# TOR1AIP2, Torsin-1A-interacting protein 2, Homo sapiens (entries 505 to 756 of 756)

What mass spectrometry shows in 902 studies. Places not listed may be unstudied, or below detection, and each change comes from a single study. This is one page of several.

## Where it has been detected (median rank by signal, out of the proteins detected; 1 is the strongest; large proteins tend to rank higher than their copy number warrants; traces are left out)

* SNU-423 cells  rank 3800 of 6600 (1 study)
* MDA-MB-231-LM2 cells  rank 3500 of 5600 (1 study)
* stem cell-derived islets  rank 3200 of 4700 (1 study)
* colon organoids  rank 4100 of 7500 (1 study)
* transplanted colon organoids  rank 3900 of 6700 (1 study)
* exocrine pancreas parenchyma  rank 3600 of 5900 (1 study)
* pancreas  rank 3700 of 6200 (3 studies, 2700 to 4000)
* HPAC cells  rank 3700 of 6100 (1 study)
* RS4;11 cells  rank 3600 of 5800 (1 study)
* patient-derived tumoroids  rank 3900 of 6600 (1 study)
* CaOV3 cells  rank 3400 of 5000 (1 study)
* exocrine pancreas  rank 3900 of 6700 (1 study)
* cortical organoids  rank 3500 of 5500 (2 studies, 3400 to 3600)
* skin organoid epidermis  rank 4000 of 7100 (1 study)
* kidney cortex  rank 3800 of 6200 (1 study)
* MM.1S cells  rank 3800 of 6400 (4 studies, 3000 to 4300)
* JeKo-1 cells  rank 3600 of 5500 (1 study)
* prefrontal cortex  rank 4500 of 8500 (1 study)
* sperm  rank 4000 of 6800 (2 studies, 3400 to 4600)
* iPSC-derived neurons  rank 4200 of 7400 (2 studies, 3800 to 4600)
* SW1463 cells  rank 4500 of 8600 (1 study)
* T-ALL cells  rank 4200 of 7500 (1 study)
* HMy2.C1R cells  rank 4300 of 7700 (1 study)
* PSN1 cells  rank 4700 of 8900 (1 study)
* U1 cells (Homo sapiens with Human immunodeficiency virus 1)  rank 4000 of 6400 (1 study)
* liver metastasis  rank 4300 of 7000 (1 study)
* OCI-Ly1 cells  rank 4500 of 7900 (1 study)
* peripheral blood AML blasts  rank 3800 of 5500 (1 study)
* MD55A3 cells  rank 4500 of 7700 (1 study)
* peripheral blood leukemia cells  rank 3800 of 5600 (2 studies, 3800 to 3900)
* TIG-3 cells  rank 4200 of 6700 (1 study)
* iPSC-derived dopaminergic neurons  rank 4900 of 8800 (1 study)
* cultured adipocytes  rank 4100 of 6000 (1 study)
* mobilized peripheral blood CD34+ cells  rank 4800 of 8300 (1 study)
* melanoma  rank 4600 of 7400 (2 studies, 4200 to 4900)
* LP-1 cells  rank 4900 of 8100 (1 study)
* QBI-293 cells  rank 4500 of 7000 (1 study)
* cerebral organoids  rank 4400 of 6500 (2 studies, 3800 to 5000)
* SEM cells  rank 4900 of 8100 (1 study)
* JJN-3 cells  rank 5000 of 8400 (1 study)
* kidney tubulointerstitium  rank 4600 of 6800 (1 study)
* OPM-2 cells  rank 5100 of 8100 (1 study)
* medulloblastoma  rank 5400 of 8200 (1 study)
* medulloblastoma tumor  rank 5500 of 8300 (1 study)

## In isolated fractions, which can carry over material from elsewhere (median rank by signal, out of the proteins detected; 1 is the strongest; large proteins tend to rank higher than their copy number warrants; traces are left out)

* HEK293T cells, REEP5-positive ER membrane vesicles  rank 110 of 3700 (1 study)
* HEK293T cells, SEC61b-positive ER membrane vesicles  rank 110 of 1700 (1 study)
* retinal pigment epithelium, mitochondria-enriched fraction  rank 460 of 4100 (1 study)
* MHCC97L cells, culture medium  rank 240 of 1100 (1 study)
* HEK293T cells, microsomes  rank 590 of 6400 (1 study)
* PNT2 cells, membranes  rank 430 of 3000 (1 study)
* NB-EBC1 cells, plasma membrane  rank 560 of 5000 (1 study)
* HEK293 cells, mitochondria  rank 600 of 5200 (4 studies, 440 to 1500)
* N/TERT keratinocytes, cell surface  rank 500 of 2800 (1 study)
* fibroblasts, mitochondria-enriched membranes  rank 550 of 3100 (1 study)
* glioblastoma cells, mitochondria-associated membranes  rank 870 of 7500 (1 study)
* fibroblasts, mitochondria  rank 500 of 2300 (1 study)
* NLF cells, plasma membrane  rank 690 of 4300 (1 study)
* ARPE-19 cells, late endosomes  rank 530 of 2400 (1 study)
* SH-SY5Y cells, plasma membrane  rank 740 of 4600 (1 study)
* urine, extracellular vesicles  rank 530 of 2200 (2 studies, 290 to 780)
* SK-N-AS cells, plasma membrane  rank 790 of 4400 (1 study)
* MRC-5 cells, membranes  rank 650 of 2800 (1 study)
* neuroblastoma xenograft, plasma membrane  rank 830 of 4400 (1 study)
* NBL-S cells, plasma membrane  rank 920 of 4800 (1 study)
* rhabdomyosarcoma cells, membranes  rank 920 of 4500 (1 study)
* liver, microsomes  rank 860 of 3800 (1 study)
* myoblasts, membranes  rank 760 of 3000 (1 study)
* fibroblasts, organelles  rank 1200 of 6700 (1 study)
* fibroblasts, organelles (Homo sapiens with Murine respirovirus)  rank 1200 of 6700 (1 study)
* LS1034 cells, culture medium  rank 1100 of 5700 (1 study)
* IMR-5 cells, plasma membrane  rank 1000 of 4500 (1 study)
* K562 cells, mitochondria  rank 920 of 3100 (1 study)
* MDA-MB-231 cells, membranes  rank 1100 of 4300 (1 study)
* PC-3 cells, membranes  rank 1200 of 4600 (1 study)
* fibroblasts, nucleus (Homo sapiens with Murine respirovirus)  rank 1500 of 6600 (1 study)
* A549 cells, early endosomes (Homo sapiens with Influenza A virus)  rank 1700 of 7400 (1 study)
* fibroblasts, nucleus  rank 1600 of 6600 (1 study)
* engineered vascular tissue, soluble extract  rank 1800 of 8100 (1 study)
* SK-N-BE(2)-C cells, plasma membrane  rank 1500 of 4900 (1 study)
* A549 cells, late endosomes (Homo sapiens with Influenza A virus)  rank 1800 of 7200 (1 study)
* engineered vascular tissue, ECM-enriched extract (guanidine)  rank 2300 of 7800 (1 study)

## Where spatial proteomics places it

* endoplasmic reticulum  Flp-In 293 cells, MRC-5 cells, fibroblasts, U2OS cells, liver, SGBS adipocytes, THP-1 cells, iNeurons, CFBE41o- cells, A549 cells

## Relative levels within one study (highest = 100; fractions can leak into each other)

* autonomic ganglia cancer cell lines 100, endometrium cancer cell lines 67, biliary tract cancer cell lines 62, esophagus cancer cell lines 61, down to haematopoietic and lymphoid cancer cell lines 19
* BT-549 cells 100, MDA-MB-231 cells 76, MDA-MB-468 cells 74, MDA-MB-453 cells 66, down to SUM185PE cells 56
* hepatocytes 100, hepatic stellate cells 57, liver sinusoidal endothelial cells 31, Kupffer cells 28
* foreskin fibroblasts 100, induced pluripotent stem cells 45, embryoid bodies 37
* RKO cells 100, HT-29 cells 33, induced pluripotent stem cells 27
* foreskin fibroblasts 100, embryonic stem cells 47, embryoid bodies 44
* foreskin fibroblasts 100, embryoid bodies 62, embryonic stem cells 50
* MM6 cells 100, Mono-Mac-6 cells 90, OCI-AML2 cells 87, UT-7 cells 76, down to RS4;11 cells 24
* SH-4 cells 100, RPMI-7951 cells 65, G-361 cells 63, A375 cells 61, down to SK-MEL-3 cells 30
* TT cells 100, SU.86.86 cells 99, KYSE-270 cells 85, COR-L24 cells 43
* PNT2 cells membranes 100, SK-BR-3 cells membranes 38, Caco-2 cells membranes 21
* fractions of trophectoderm stem cells: nanovesicles 100, whole 46
* SK-N-AS cells 100, HEK293T cells 44, CAL-33 cells 41, Jurkat cells 24
* HuH-6 cells 100, PH5CH hepatocytes 89, SNU-387 cells 81, SNU-182 cells 79, down to HLE cells 22
* SK-MEL-2 cells 100, A431 cells 65, BLM cells 64, NCI-H1975 cells 62, down to Jurkat cells 21
* PANC-1 cells 100, MIA PaCa-2 cells 88, SW1990 cells 71, AsPC-1 cells 69, down to HPAC cells 30
* Huh-6 cells 100, PH5CH-LTm cells 89, PH5CH cells 89, SNU-387 cells 80, down to HLE cells 22
* GIN31 cells membranes 100, GIN8 cells membranes 99, astrocytes membranes 72, GIN28 cells membranes 45
* A2780 cells 100, NIH:OVCAR-3 cells 97, KURAMOCHI cells 91, ES-2 cells 74, down to CaOV3 cells 46
* fractions of HEK293T cells: REEP5-positive ER membrane vesicles 100, microsomes 14, whole 6
* fractions of HEK293T cells: SEC61b-positive ER membrane vesicles 100, microsomes 21, whole 8
* fractions of MDA-MB-231 cells: motile vesicles 100, large extracellular vesicles 71, blebbisomes 67, small extracellular vesicles 12

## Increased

* gemcitabine (20 nM, 24 h) vs untreated, in human A375 melanoma cells: 1.5× (n=3)
* osteogenic induction for 14 days vs growth medium (day 0), mock control cells, in human ASC/TERT1 adipose-derived mesenchymal stem cells carrying an empty vector: 1.6× (n=3)
* EBV infection (4 days) vs uninfected, in primary B cells isolated from human peripheral blood and cultured: 1.5× (n=3)
* EBV infection (7 days) vs uninfected, in primary B cells isolated from human peripheral blood and cultured: 1.5× (n=3)
* EBV infection (14 days) vs uninfected, in primary B cells isolated from human peripheral blood and cultured: 1.6× (n=3)
* EBV infection (28 days) vs uninfected, in primary B cells isolated from human peripheral blood and cultured: 1.8× (n=3)
* differentiated cells vs stem cells, in differentiated epithelial cells of human colon organoids grown in vitro vs stem cells of human colon organoids grown in vitro: 1.6× (n=3)
* Torin plus ATR inhibitor vs Torin alone, in cultured human cells (FamC set): 1.5× (n=4)
* STM METTL3 inhibitor vs DMSO, in cultured human cells: 1.7× (n=4)
* orthochromatic stage vs polychromatophilic stage, in FACS-sorted erythroid cells from in vitro differentiation of human CD34+ hematopoietic stem and progenitor cells: 1.6× (n=4)
* CB039 (24 h) vs DMSO, in human HCT-116 colon cancer cells: 1.7× (n=4)
* CB093 (24 h) vs DMSO, in human HCT-116 colon cancer cells: 1.8× (n=4)
* indisulam (24 h) vs DMSO, in human HCT116 cells: 1.7× (n=6)
* CSC-enriched spheroids in serum-free 3D culture vs adherent parental cells in serum-containing medium, in human HCT116 colorectal cancer cells: 1.9× (n=3)
* cPDS vs untreated, in human HEK293T cells: 1.5× (n=5)
* 14 days on 3D PDMS scaffolds vs day 0, in CD34-positive hematopoietic stem cells from mobilized peripheral blood of healthy donors, expanded in vitro: 1.6× (n=4)
* day 12 of HC3X differentiation vs day 0 undifferentiated, in human induced pluripotent stem cells undergoing hepatogenic differentiation: 3.9× (n=4)
* Torin2 (24 h) vs DMSO, in human HMC3 microglial cells: 1.7× (n=3)
* induced hepatocytes vs iPSCs, both control, in induced hepatocytes differentiated from human iPSCs in culture vs human induced pluripotent stem cells: 3× (n=5)
* day 1 vs day 0 of neuronal differentiation, in H9 human embryonic stem cells differentiating into induced neurons by NGN2 induction: 1.4× (n=2)
* day 2 vs day 0 of neuronal differentiation, in H9 human embryonic stem cells differentiating into induced neurons by NGN2 induction: 1.8× (n=2)
* ATG12 knockout vs wild type, in human H9 embryonic stem cell-derived induced neurons at day 20 of differentiation: 1.3× (n=4)
* JC polyomavirus infection (day 28) vs mock infection, in small extracellular vesicles from the supernatant of human iPSC-derived astrocytes: 1.6× (n=4)
* day 17 of differentiation vs day 0, in human induced pluripotent stem cells differentiated into keratinocytes in culture: 1.8× (n=5)
* day 4 of differentiation vs day 0 iPSCs, in human Ff-I01 iPSCs differentiated into hepatocyte-like cells in 2D culture: 2.9× (n=2)
* day 7 of differentiation vs day 0 iPSCs, in human Ff-I01 iPSCs differentiated into hepatocyte-like cells in 2D culture: 3.3× (n=3)
* day 9 of differentiation vs day 0 iPSCs, in human Ff-I01 iPSCs differentiated into hepatocyte-like cells in 2D culture: 2.2× (n=3)
* day 11 of differentiation vs day 0 iPSCs, in human Ff-I01 iPSCs differentiated into hepatocyte-like cells in 2D culture: 3.1× (n=3); this study has 3 more such comparisons
* apical-out suspension culture vs Matrigel culture, both in differentiation medium for 6 days, in human jejunal enteroids derived from adult stem cells: 3.9× (n=4)
* chronic BRAF-inhibitor resistant vs parental, both DMSO-treated, in human K029A melanoma cells: 2× (n=3)
* heat shock (1 h recovery) vs mock shock, in NP-40-soluble proteins of human K562 cells: 1.3× (n=3)
* ATP6V1E1 knockdown vs non-targeting control, in lysosomes isolated by Lyso-IP from human K562 CRISPRi cells (total lysosomal extract): 1.5× (n=3)
* imatinib-resistant ImR vs parental K562, both drug-free, in human K562 chronic myeloid leukemia cells and their imatinib-resistant derivative ImR: 1.3× (n=4)
* hepatocellular carcinoma tumor vs adjacent non-tumorous liver, in immune cell-depleted cell pellets (tumor, hepatocyte and stromal cells) from liver tissue of patients with hepatocellular carcinoma: 2.3× (n=29)
* 10 nM R1881 vs ethanol vehicle, in human LNCaP cells grown in charcoal-stripped serum medium: 1.7× (n=3)
* CL1-5 cell line vs CL1-0 cell line, in membrane proteins from human lung adenocarcinoma cell lines: 1.7× (n=3)
* palbociclib (7 days) vs DMSO, in serum-containing medium, in human MDA-MB-231 breast cancer cells: 1.4× (n=2)
* palbociclib (7 days) vs DMSO, serum-free medium for the last 24 h, in human MDA-MB-231 breast cancer cells: 1.4× (n=3)
* E14 (1 µM, 18 h) vs DMSO, in human MM.1S multiple myeloma cells: 2.1× (n=4)
* retinoic acid in 10% FBS for 6 days vs undifferentiated, in human SH-SY5Y neuroblastoma cells: 1.6× (n=3)
* FB23-2 (8 µM, 24 h) vs DMSO, in patient-derived SU-DIPGXIII diffuse midline glioma cells: 3.6× (n=3)
* 20 nm ammonium gold nanoparticles (15 µg/mL, 24 h) vs untreated, in undifferentiated human THP-1 monocytic cells: 2.7× (n=3)
* PMA-differentiated M0 macrophages vs undifferentiated THP-1 monocytes, in PMA-differentiated human THP-1 macrophages vs human THP-1 cells: 2× (n=3)
* temozolomide for 6 days vs untreated, in human U251 glioblastoma cells under continuous temozolomide treatment: 1.6× (n=5)

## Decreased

* 22Rv1 prostate cancer cells vs benign RWPE-1 cells, both in MEM, in human 22Rv1 prostate cancer cells vs human RWPE-1 benign prostate epithelial cells: 2.8× (n=3)
* term vs second trimester gestation, in extracellular vesicles isolated from human amniotic fluid: 2.1× (n=6)
* prototypic OROV BeAn infection vs mock, in brain organoids derived from human induced pluripotent stem cells: 1.7× (n=3)
* 3D culture vs 2D culture, in human C3A hepatocellular carcinoma cells: 2.5× (n=3)
* SARS-CoV-2 infection (24 h) vs mock, in human Calu-3 cells: 1.6× (n=3)
* cortical organoids (IDMA medium) vs undifferentiated iPSCs, in 10-week cortical organoids differentiated from human induced pluripotent stem cells vs human induced pluripotent stem cells (UCLiOO017-A-1 line): 1.7× (n=3)
* Torin vs DMSO, in cultured human cells (FamC set): 1.9× (n=4)
* Torin vs DMSO, in cultured human cells (FamB set): 1.6× (n=4)
* 14 days of differentiation (PBS) vs undifferentiated, in human neural stem cells differentiated in culture for 14 days vs human neural stem cells in culture: 1.7× (n=3)
* doxycycline-induced EWSR1-ERG knockdown vs untreated, in human EW-3 Ewing sarcoma cells with doxycycline-inducible EWSR1-ERG shRNA: 2.2× (n=3)
* 20 µM berberine vs DMSO control, in human HCT116 colon cancer cells: 2.3× (n=3, technical repeats)
* E326K GCase overexpression vs empty vector, in human Flp-In T-REx HEK293 cells inducibly expressing V5-FLAG-tagged GCase or empty vector: 1.4× (n=2)
* HNF4A DNA-binding domain deletion vs wild type, at day 9, in hepatic progenitor cells (day 9 of differentiation) derived from human embryonic stem cells: 1.9× (n=4)
* HNF4A DNA-binding domain deletion vs wild type, at day 16, in immature hepatocytes (day 16 of differentiation) derived from human embryonic stem cells: 1.8× (n=4)
* Zika virus infection vs mock, in empty-vector control cells, in human Huh7.5 hepatoma cells transduced with lentivirus: 2.6× (n=4)
* dengue virus 2 infection vs mock, in empty-vector control cells, in human Huh7.5 hepatoma cells transduced with lentivirus: 2.3× (n=5)
* day 6 vs day 0 of neuronal differentiation, in H9 human embryonic stem cells differentiating into induced neurons by NGN2 induction: 1.3× (n=2)
* day 10 vs day 0 of neuronal differentiation, in H9 human embryonic stem cells differentiating into induced neurons by NGN2 induction: 1.3× (n=2)
* day 12 vs day 0 of neuronal differentiation, in H9 human embryonic stem cells differentiating into induced neurons by NGN2 induction: 1.4× (n=2)
* day 7 of neuronal induction vs undifferentiated iPSCs, in human iPSC-derived cells carrying doxycycline-inducible NGN2, cultured feeder-free: 1.8× (n=3)
* day 14 of neuronal induction vs undifferentiated iPSCs, in human iPSC-derived cells carrying doxycycline-inducible NGN2, cultured feeder-free: 1.7× (n=3)
* iPSC 201B7 vs parental dermal fibroblasts, in human induced pluripotent stem cells 201B7 vs human dermal fibroblasts HDF1388 in culture: 3.1× (n=3)
* day 7 of neuronal differentiation vs undifferentiated iPSCs, in human KOLF2.1J iPSCs differentiated into neurons in culture: 2.7× (n=5)
* day 10 of neuronal differentiation vs undifferentiated iPSCs, in human KOLF2.1J iPSCs differentiated into neurons in culture: 3.8× (n=5)
* day 14 of neuronal differentiation vs undifferentiated iPSCs, in human KOLF2.1J iPSCs differentiated into neurons in culture: 3.8× (n=5)
* day 21 of neuronal differentiation vs undifferentiated iPSCs, in human KOLF2.1J iPSCs differentiated into neurons in culture: 4× (n=5)
* day 28 of neuronal differentiation vs undifferentiated iPSCs, in human KOLF2.1J iPSCs differentiated into neurons in culture: 3.9× (n=5)
* LIN28A shRNA knockdown vs scrambled shRNA, in human imatinib-resistant ImR K562 cells transduced with shRNA: 1.6× (n=3)
* day 34 vs day 22 of differentiation, in kidney organoids differentiated from human induced pluripotent stem cells: 1.8× (n=3)
* LNCaP prostate cancer cells vs benign RWPE-1 cells, both in MEM, in human LNCaP prostate cancer cells vs human RWPE-1 benign prostate epithelial cells: 3.6× (n=3)
* COX4I1 sgRNA vs control sgRNA, in mitochondria isolated from human MOLM-13 Cas9-expressing leukemia cells: 1.4× (n=3)
* 100 nM crenolanib vs DMSO control, in human MOLM-14 acute myeloid leukemia cells: 1.8× (n=3)
* M2c (M-CSF, then IL-10) vs M1 (GM-CSF, then LPS and IFN-γ), in primary human monocyte-derived macrophages differentiated in vitro from blood CD14+ monocytes: 2.7× (n=4)
* ALKAL2 with lorlatinib vs ALKAL2 alone, 24 h, in human NB1 neuroblastoma cells: 1.3× (n=2)
* PC3 prostate cancer cells vs benign RWPE-1 cells, both in MEM, in human PC3 prostate cancer cells vs human RWPE-1 benign prostate epithelial cells: 2.9× (n=3)
* KSFM vs MEM culture medium in RWPE-1 cells, in human RWPE-1 benign prostate epithelial cells: 2.1× (n=3)
* retinoic acid (7 days) vs vehicle, in human SH-SY5Y neuroblastoma cells: quantified only in vehicle 7 d (n=3)
* differentiated vs undifferentiated, wild type, in human SH-SY5Y neuroblastoma cells: 1.6× (n=3)
* 10-fold excess cysteine vs complete medium (24 h), in human SKBR3 cells: 1.6× (n=3)
* day 90 vs day 60, in intact dorsal forebrain-enriched telencephalic organoids grown from human H9 embryonic stem cells: 1.3× (n=3)

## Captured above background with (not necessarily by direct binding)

* HA-calnexin pull-down vs HA tag alone, mock-infected, in anti-HA pull-downs from human A549 cells constitutively expressing HA-tagged proteins: quantified only in CNX mock (n=4)
* calnexin-HA pull-down vs untagged-cell pull-down, mock-infected, in anti-HA pull-downs of ER-enriched post-mitochondrial fractions from human A549 cells: 21× (n=6)
* RP11-433J24.5 microprotein pull-down vs FLAG control, in anti-FLAG pull-downs from human cells expressing FLAG-tagged constructs: quantified only in RP11-433J24.5 bait (n=3)
* ADAR1 p110 EAA mutant bait vs GFP control bait, no interferon, in tagged-bait pull-downs from human Flp-In T-REx 293 cells: 2.9× (n=3)
* wild-type envelope pull-down vs control pull-down, in anti-FLAG pull-downs from human HaCaT keratinocytes expressing FLAG-tagged dengue virus envelope protein: 4.1× (n=3)
* E273T envelope pull-down vs control pull-down, in anti-FLAG pull-downs from human HaCaT keratinocytes expressing FLAG-tagged dengue virus envelope protein: 5.8× (n=3)
* GFP-NRBP1 pull-down vs wild-type cells (no GFP), untreated, in anti-GFP pull-downs from human HEK293 cells: 2.1× (n=5, technical repeats)
* TwinStrep-AMPK alpha1 pull-down vs vector control pull-down, in Strep affinity pull-downs from human HEK293T cells: 9.1× (n=3)
* GPER1-APEX2 proximity labelling vs APEX2-NES control, in streptavidin pull-downs of biotinylated proteins from human HEK293T cells transiently expressing APEX2 fusion proteins: 3.9× (n=3)
* GPER1-APEX2 with estradiol vs APEX2-NES control, in streptavidin pull-downs of biotinylated proteins from human HEK293T cells transiently expressing APEX2 fusion proteins: 3.8× (n=3)
* PLD3-FLAG pull-down vs untagged PLD3 control, in anti-FLAG pull-downs from human HEK293T cells co-expressing PLD3 and FICD: 12× (n=3)
* EMC1-myc (Bpa variants) pull-down vs empty vector control, in anti-myc pull-downs from human HEK293T cells: 13× (n=4)
* ER-tag anti-HA IP vs control-tag IP, in human HEK293T cells expressing EMC3-mScarlet epitope-tag constructs: 630× (n=3)
* TurboID-TMEM120A vs TurboID-NES, in streptavidin pull-downs from ER membrane fractions of human HEK293T cells treated with oleic acid: 12× (n=3)
* IRE1α-TurboID vs V5-TurboID control, both with DMSO, in streptavidin pull-downs of biotinylated proteins from human HMC-1.2 mast cell leukemia cells expressing IRE1α-TurboID vs streptavidin pull-downs of biotinylated proteins from human HMC-1.2 mast cell leukemia cells expressing V5-TurboID: quantified only in IRE1a DMSO (n=3)
* ATG7(2) pull-down vs uninduced control pull-down, in anti-FLAG pull-downs from human Huh7 cells: 2.1× (n=3)
* E273T envelope pull-down vs control pull-down, in anti-FLAG pull-downs from human Huh7 cells expressing FLAG-tagged dengue virus envelope protein: 11× (n=3)
* biotin-labelled surface pull-down vs no-biotin control, in surface-biotinylated proteins from human NCH82 glioblastoma cells: quantified only in NCH82 biotin (n=3)
* NS2A BioID vs negative control, in BioID proximity-labelled proteins from human T-REx HEK293 cells: 5.8× (n=3)
* NS4A BioID vs negative control, in BioID proximity-labelled proteins from human T-REx HEK293 cells: 13× (n=4)
* NS4B BioID vs negative control, in BioID proximity-labelled proteins from human T-REx HEK293 cells: 6.8× (n=4)
* GFP-VPS4a pull-down vs GFP control pull-down, in anti-GFP pull-downs from human U2OS cells: quantified only in VPS4a bait (n=3)
* biotin-labelled surface pull-down vs no-biotin control, in surface-biotinylated proteins from human U-87 MG glioblastoma cells: quantified only in U87 biotin (n=3)

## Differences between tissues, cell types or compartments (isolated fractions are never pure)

* density fraction 7 (mitochondria-enriched EVs) vs fraction 4 (endo-lysosomal-enriched EVs), in extracellular vesicles isolated by density gradient from postmortem brain tissue of individuals with Alzheimer's disease: 2.4× higher (n=8)
* membrane/organelle fraction vs cytosol, resting cells, in Homo sapiens CD4+ T cells: 4.3× higher (n=3)
* embryonic stem cells vs foreskin fibroblasts, in Homo sapiens: quantified only in Fibroblasts (n=3)
* fibroblasts vs iPSCs, in Homo sapiens: 2.2× higher (n=3)
* foreskin fibroblasts vs H9 embryonic stem cells, in Homo sapiens: 2.1× higher (n=3)
* foreskin fibroblasts vs HS980 embryonic stem cells, in Homo sapiens: 2× higher (n=3)
* nuclear vs cytoplasmic fraction, mock-infected, in Homo sapiens foreskin fibroblasts: 4.1× lower (n=3)
* plasma membrane vs crude membrane in HBMEC/ciB cells, in Homo sapiens HBMEC/ciB cells: 1.6× lower (n=3)
* HCT116 vs HCT15 cells, both with BSA vehicle, in Homo sapiens: 2× lower (n=6)
* nuclear fraction vs cytoplasmic fraction, in Homo sapiens HEK293F cells: quantified only in cytoplasm input (n=4)
* microsomes vs cell lysate, in human HEK293T cells expressing cleavable epitope-tagged REEP5: 2.1× higher (n=3)
* microsomes vs cell lysate, in human HEK293T cells expressing cleavable epitope-tagged SEC61b: 2.3× higher (n=3)
* HepG2 cells vs PH5CH hepatocytes, in Homo sapiens: 3.2× lower (n=3)
* HLE cells vs PH5CH hepatocytes, in Homo sapiens: 3.8× lower (n=3)
* KURAMOCHI vs OVSAHO cells, in Homo sapiens: 1.7× higher (n=6)
* KURAMOCHI vs CAOV3 cells, in Homo sapiens: 2× higher (n=6)
* CD44-negative GLAST-negative oligodendrocyte-like cells vs CD44-positive GLAST-positive astrocyte-like cells, in sorted cells of the IDH1-mutant astrocytoma-derived line LGG275 after growth factor withdrawal: 1.6× lower (n=3)
* liver sinusoidal endothelial cells vs hepatocytes, in Homo sapiens: 3.1× lower (n=3)
* MoVes vs small EVs, in extracellular vesicles from human MDA-MB-231 breast cancer cells: 8.4× higher (n=3)
* PC3 vs 22RV1 cells, both vehicle controls in full medium, in Homo sapiens: 2.1× lower (n=2)
* RKO cells vs iPSCs, in Homo sapiens: 3.6× higher (n=3)
* fibroblast-like synoviocytes vs mesenchymal stromal cells, in Homo sapiens: 1.6× lower (n=5)

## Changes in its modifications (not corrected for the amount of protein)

* S118 phosphorylation (Q8NFQ8): 10% serum (10 min) vs untreated, in human BT-474 cells: 2.9× higher (n=4)
* S120 phosphorylation (Q8NFQ8): 30 min anti-IgM stimulation vs unstimulated, both with DMSO solvent, in human BL-2 Burkitt lymphoma cells: 1.3× higher (n=2)
* S120 phosphorylation (Q8NFQ8): Salmonella infection (2 h) vs uninfected, in human HCT116 cells: 2× lower (n=3)
* S120 phosphorylation (Q8NFQ8): vvDD-IL2 vaccinia virus infection vs mock, in human PANC-1 pancreatic carcinoma cells: 1.4× lower (n=4)
* S120 phosphorylation (Q8NFQ8): copanlisib (24 h) vs vehicle control (24 h), in human pancreatic ductal adenocarcinoma cells: 1.8× lower (n=3)
* S120 phosphorylation (Q8NFQ8): copanlisib plus subasumstat (24 h) vs vehicle control (24 h), in human pancreatic ductal adenocarcinoma cells: 1.7× lower (n=3)
* S120 phosphorylation (Q8NFQ8): MRTX1257 (72 h) vs DMSO, in human SW837 colorectal cancer cells: 1.4× lower (n=4)
* S13 phosphorylation (Q8NFQ8): MRTX1257 (24 h) vs DMSO, in human MIA PaCa-2 pancreatic cancer cells: 2× higher (n=4)
* S13 phosphorylation (Q8NFQ8): vvDD-IL2 vaccinia virus infection vs mock, in human PANC-1 pancreatic carcinoma cells: 3.2× higher (n=4)
* S13 phosphorylation (Q8NFQ8): copanlisib (24 h) vs vehicle control (24 h), in human pancreatic ductal adenocarcinoma cells: 2.2× lower (n=3)
* S13 phosphorylation (Q8NFQ8): copanlisib plus subasumstat (24 h) vs vehicle control (24 h), in human pancreatic ductal adenocarcinoma cells: 1.8× lower (n=3)
* S163 phosphorylation (Q8NFQ8): 10 µM ALGERNON (72 h) vs untreated, in human U251 glioblastoma cells: 2× higher (n=4)
* S188 phosphorylation (Q8NFQ8): 10% serum (10 min) vs untreated, in human HaCaT cells: 4.8× lower (n=4)
* S63 phosphorylation (Q8NFQ8): vvDD-IL2 vaccinia virus infection vs mock, in human PANC-1 pancreatic carcinoma cells: 2× higher (n=4)
* S72 phosphorylation (Q8NFQ8): vvDD-IL2 vaccinia virus infection vs mock, in human PANC-1 pancreatic carcinoma cells: 1.9× higher (n=4)
* S72 phosphorylation (Q8NFQ8): LB-100 (4 µM, 12 h) vs untreated, in human SW-480 colorectal adenocarcinoma cells: 2.1× lower (n=4)
* S93 phosphorylation (Q8NFQ8): 30 min anti-IgM stimulation vs unstimulated, both with DMSO solvent, in human BL-2 Burkitt lymphoma cells: 2× lower (n=2)
* T193 phosphorylation (Q8NFQ8): copanlisib (24 h) vs vehicle control (24 h), in human pancreatic ductal adenocarcinoma cells: 2.3× lower (n=3)
* T193 phosphorylation (Q8NFQ8): copanlisib plus subasumstat (24 h) vs vehicle control (24 h), in human pancreatic ductal adenocarcinoma cells: 2.4× lower (n=3)